== Adenosine kinase (LOC100789494), Glycine max ==

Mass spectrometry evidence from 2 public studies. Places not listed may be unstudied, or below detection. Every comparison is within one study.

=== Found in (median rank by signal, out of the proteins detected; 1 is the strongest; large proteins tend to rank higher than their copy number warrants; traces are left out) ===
* alternative protein food: no. 470 of 4300 (1 study)
* tofu: no. 540 of 1300 (1 study)
* tempeh (microbial community with Glycine max): no. 600 of 1100 (1 study)
* miso (microbial community with Glycine max): no. 680 of 1200 (1 study)